Escherichia coli Glycosyl hydrolase DigH (digH)

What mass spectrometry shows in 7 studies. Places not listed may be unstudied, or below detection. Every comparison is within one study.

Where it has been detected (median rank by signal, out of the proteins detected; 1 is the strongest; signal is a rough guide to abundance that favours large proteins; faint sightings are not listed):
cultured cells	rank 1300 of 2300 (2 studies)
biofilm	rank 1600 of 2400 (1 study)

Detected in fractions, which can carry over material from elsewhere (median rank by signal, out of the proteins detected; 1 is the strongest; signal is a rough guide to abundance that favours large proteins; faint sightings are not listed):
cultured cells, membrane vesicles, gradient fraction 10	rank 150 of 1100 (1 study)
cultured cells, membrane vesicles	rank 200 of 1500 (1 study)
cultured cells, membrane vesicles, gradient fraction 8	rank 280 of 2000 (1 study)
cultured cells, membrane vesicles, gradient fraction 11	rank 340 of 1900 (1 study)
cultured cells, membrane vesicles, gradient fraction 7	rank 400 of 2000 (1 study)
cultured cells, membranes	rank 520 of 2000 (1 study)
cultured cells, membrane vesicles, gradient fraction 6	rank 540 of 2000 (1 study)

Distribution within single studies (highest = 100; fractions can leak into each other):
fractions of cultured cells: membrane vesicles 100, membrane vesicles, gradient fraction 10 98, membrane vesicles, gradient fraction 8 88, membrane vesicles, gradient fraction 11 68, down to membrane vesicles, gradient fraction 3 12

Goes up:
tsp deletion vs wild type, in Escherichia coli K-12 MG1655 cells in late stationary phase LB culture: 45× (n=3)

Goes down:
editing-deficient IleRS vs wild-type IleRS, both with clpB deletion and norvaline added, in Escherichia coli K-12 cells: 2.3× (n=4)
norvaline added vs no addition, editing-deficient IleRS with clpB deletion, in Escherichia coli K-12 cells: 2× (n=4)
corramycin (0.125x MIC) vs DMSO, in Escherichia coli ATCC 25922 cells grown in LB to early stationary phase: 1.7× (n=4)

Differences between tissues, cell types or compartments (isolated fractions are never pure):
Tris/SDS-soluble fraction vs Tris-soluble fraction, in Escherichia coli K-12 MG1655 cells grown in LB to early stationary phase: quantified only in SDS-soluble (n=3)